== VIT_13s0019g04370 phosphoglucomutase (alpha-D-glucose-1,6-bisphosphate-dependent), Vitis vinifera [D7TM87] ==

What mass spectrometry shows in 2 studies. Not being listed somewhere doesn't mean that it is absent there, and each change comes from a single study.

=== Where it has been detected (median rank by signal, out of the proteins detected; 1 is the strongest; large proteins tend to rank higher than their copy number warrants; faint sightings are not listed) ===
• leaf (Vitis vinifera with Grapevine red blotch virus)	no. 460 of 3000 (1 study)
• leaf	no. 470 of 2900 (1 study)
• leaf petiole	no. 750 of 3900 (1 study)
• leaf petiole (Vitis vinifera with Grapevine red blotch virus)	no. 780 of 4000 (1 study)
• young leaf	no. 740 of 2400 (1 study)
• young leaf (Vitis vinifera with Grapevine red blotch virus)	no. 760 of 2400 (1 study)
• berry skin	no. 520 of 940 (1 study)
• berry skin (Vitis vinifera with Vitis labrusca)	no. 520 of 820 (1 study)